**Cell surface proteome of human N-TERT keratinocytes [1-353 of 2828]**

N-TERT cells are human epidermal keratinocytes immortalized with telomerase, widely used as a model of basal skin cells. Proteins exposed on the outside of intact cells were selectively captured and identified by mass spectrometry. The aim was a surface-specific view of keratinocyte glycoproteins.

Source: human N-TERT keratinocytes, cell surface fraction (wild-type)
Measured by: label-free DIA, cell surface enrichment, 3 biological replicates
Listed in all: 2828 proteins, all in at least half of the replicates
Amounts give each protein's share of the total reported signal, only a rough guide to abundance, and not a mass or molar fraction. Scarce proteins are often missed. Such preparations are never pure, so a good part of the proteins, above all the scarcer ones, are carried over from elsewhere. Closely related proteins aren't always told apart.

gene	amount (%)
CD44	4.7
SLC7A5	3.6
CD59	3.6
ITGB1	3
CDH1	2.8
ACTB/ACTG1	2.6
BSG	2.3
ITGA2	2.1
F11R	2.1
ITGA6	1.6
LGALS1	1.6
ITGAV	1.3
ITGA3	1.2
EGFR	1.2
ITGB4	1.1
PTK7	1.1
SLC3A2	1.1
UBB/UBC/RPS27A/…	0.99
NT5E	0.99
ALCAM	0.97
THBS1	0.89
EFNB1	0.86
ITGB6	0.82
PTPRF	0.81
COL17A1	0.59
LAMA3	0.58
HSPA5	0.55
PROCR	0.52
ATP1B3	0.48
SLC2A1	0.48
PTGFRN	0.44
BCAM	0.44
SDC1	0.42
ITGA5	0.41
VIM	0.39
KRT5	0.37
LYPD3	0.37
LAMC2	0.37
TACSTD2	0.37
PLXNB2	0.37
CD109	0.35
EPHA2	0.35
PVR	0.34
LAMB3	0.34
HSP90B1	0.33
PTPRK	0.33
CDH3	0.33
PDIA3	0.33
KRT17	0.31
F3	0.31
AHNAK	0.31
NPTN	0.31
MCAM	0.31
KRT14	0.3
CSPG4	0.29
SLC16A1	0.29
NTM	0.28
FLRT3	0.27
SPINT1	0.27
IGF1R	0.27
CDH13	0.26
PKM	0.26
KRT6A/KRT6B	0.26
MMP14	0.25
PRDX1	0.24
DCBLD2	0.23
CD46	0.23
B2M	0.22
PRNP	0.22
TUBA4A/TUBA1C	0.21
NECTIN1	0.21
MELTF	0.21
INS	0.2
ABCC1	0.2
RTN4	0.19
MET	0.19
TUBA1C	0.19
ANXA2	0.18
LGALS3	0.18
ATP1B1	0.18
CLCA2	0.18
LDLR	0.18
ATP1A1	0.18
P4HB	0.17
NPM1	0.17
CDCP1	0.16
FLNB	0.15
FDFT1	0.15
CYB5R3	0.15
MYH9	0.15
L1CAM	0.15
TGFBI	0.15
CD9	0.15
GPC1	0.15
CA12	0.14
MST1R	0.14
HSPH1	0.14
PPIB	0.14
HLA-C	0.14
S100A10	0.14
MPZL2	0.14
FAP	0.14
NOTCH1	0.13
PLXNA1	0.13
HLA-A	0.13
CANX	0.13
HSPB1	0.13
SDK2	0.13
GNAI2	0.13
SLC9A1	0.12
SERPINH1	0.12
IGSF3	0.12
S100A16	0.12
VDAC2	0.12
ATP2A2	0.12
ADAM9	0.12
MPZL1	0.12
SLC25A3	0.12
CAP1	0.11
SCARB1	0.11
CAV1	0.11
ADAM17	0.11
FN1	0.11
EEA1	0.11
NECTIN2	0.11
DDR1	0.11
MFGE8	0.11
CALU	0.11
EPHB3	0.11
ACTN1	0.11
CD58	0.1
HLA-H/HLA-A	0.1
TENM2	0.1
HSPA8	0.1
SIRPB1/SIRPA	0.099
CORO1C	0.099
SLC30A1	0.098
ST14	0.098
ENTPD3	0.097
DHRS1	0.097
PGRMC1	0.097
ACTN4	0.094
CD276	0.094
FLNA	0.093
HSP90AB1	0.093
CD55	0.092
IL1RAP	0.092
GANAB	0.092
TPBG	0.091
TUBB4B	0.091
ERBB2	0.09
NECTIN4	0.09
RAB11B	0.089
CAPZB	0.089
SLC44A2	0.088
PLXNA2	0.088
KRT1	0.086
CALR	0.086
CLTC	0.084
WLS	0.084
HLA-B	0.083
NCL	0.079
LAMP1	0.079
RAB7A	0.079
CD47	0.078
HMOX2	0.077
HTRA1	0.077
TPM3/TPM2/TPM1/…	0.076
HYOU1	0.076
TNFRSF10B	0.076
KRT9	0.076
KIRREL1	0.076
TUFM	0.074
ATP2A1/ATP2A2	0.074
EPHB4	0.073
HSPD1	0.073
CES2	0.073
RPN1	0.072
PDIA6	0.072
PDIA4	0.071
CFL1	0.07
LIMA1	0.07
PCYOX1	0.07
S100A6	0.069
RAP1A	0.069
SIRPA	0.069
IGF2R	0.068
SFN	0.068
PLIN3	0.067
DCBLD1	0.067
S100A2	0.067
TUT4	0.065
S100A14	0.064
PLXNB1	0.064
SLITRK6	0.064
UTRN	0.063
MSLN	0.063
PRKCSH	0.063
CKMT1A	0.062
RAB2A/RAB2B	0.062
TUBB/TUBB4B/TUBB3/…	0.062
CD99	0.061
CNTN1	0.06
ANO6	0.059
HLA-F	0.059
LSS	0.059
NCSTN	0.058
MRC2	0.057
THBD	0.057
SLC1A5	0.057
EPHB2	0.056
TFRC	0.056
CTNNA1	0.056
PTPN1	0.056
TMX1	0.056
FAF2	0.055
FLRT2	0.055
MYL6	0.055
AGRN	0.054
CNNM4	0.054
ATP2B4	0.054
PLEC	0.054
ACSL3	0.053
GGT1	0.053
A2ML1	0.052
ADAM10	0.052
VAPA	0.052
EFNB2	0.051
CALD1	0.051
NSDHL	0.051
FASN	0.05
ATP5F1B	0.05
SLC44A1	0.05
PROM2	0.049
HSD17B4	0.049
MATR3	0.049
TPM4	0.049
CXADR	0.048
HSPA9	0.048
YWHAZ	0.047
COL7A1	0.047
SFXN1	0.046
PCMT1	0.046
ITPR3	0.045
NRP1	0.045
PTPRG	0.045
LGALS7	0.045
EPHA1	0.044
ERMP1	0.044
FAS	0.044
TM9SF3	0.044
ERP29	0.044
MYOF	0.044
POTEJ	0.044
DNASE1L1	0.044
CTSC	0.043
ATP5F1A	0.043
LMAN1	0.043
UGGT1	0.042
TCP1	0.042
NUP188	0.042
SLC16A3	0.042
ROBO1	0.042
JUP	0.042
RHOC/RHOA	0.042
GNB1	0.042
CAND1	0.041
CTNND1	0.041
PRDX5	0.041
KRT10	0.04
BDH1	0.039
LNPEP	0.039
RAC2	0.039
ERP44	0.039
TENM4	0.038
RAB18	0.038
VSNL1	0.038
CEMIP2	0.038
ITM2B	0.037
HM13	0.037
EIF4A1/EIF4A2	0.037
SLC38A5	0.037
SRSF9	0.036
ESYT1	0.036
AK2	0.036
CACYBP	0.036
EEF1A2	0.036
NCEH1	0.036
GPD2	0.036
CD274	0.036
ITGB5	0.035
PPIA	0.035
EEF2	0.035
DSP	0.035
EFNA1	0.035
KITLG	0.035
SH3GL1	0.035
VAPB	0.035
ACOT9	0.035
RAB3D	0.035
SCRIB	0.035
APMAP	0.034
CD81	0.034
MYL12B/MYL12A	0.034
MTCH2	0.034
COMT	0.034
PGRMC2	0.034
PCBP1	0.034
LAMA5	0.033
CD40	0.033
LSR	0.033
EBP	0.033
RAN	0.033
DHCR7	0.033
EMB	0.032
SPRR1B/SPRR1A	0.032
BST2	0.032
LDHA	0.032
TMED10	0.032
ERO1A	0.032
COPA	0.032
DAG1	0.032
GSTK1	0.032
RAB14	0.032
ITGA4	0.031
ACACA	0.031
ITGB8	0.031
FAT2	0.031
HSD17B10	0.031
ROR1	0.031
SCAMP1	0.031
HADHA	0.031
BASP1	0.031
SLC7A1	0.03
SLC25A24	0.03
SQOR	0.03
TAPBP	0.03
LTBR	0.03
CALM1/CALM2/CALM3	0.03
CAVIN1	0.03
ARL1	0.03
ZMPSTE24	0.029
DHRS7	0.029
CADM4	0.029
TUBB6	0.029
PRDX6	0.029
HSPE1	0.029
PAFAH1B1	0.029
NUP93	0.029
TNC	0.029
ITGA1	0.029
SEC22B	0.029
ATP5PO	0.029

Integrins are prominent, including the hemidesmosomal pair ITGA6 and ITGB4, together with ITGB1, ITGA2, ITGA3, ITGAV and ITGB6, alongside CD44, E- and P-cadherin and amino acid transporters such as SLC7A5 and SLC3A2. The laminin-332 chains (LAMA3, LAMB3, LAMC2) and collagen XVII fit the basal, basement-membrane-anchoring character of these cells. ER chaperones such as BiP, endoplasmin and PDIA3 also appear, a sign that some intracellular material was carried through the enrichment. Values are each protein's share of the total measured intensity, not absolute amounts.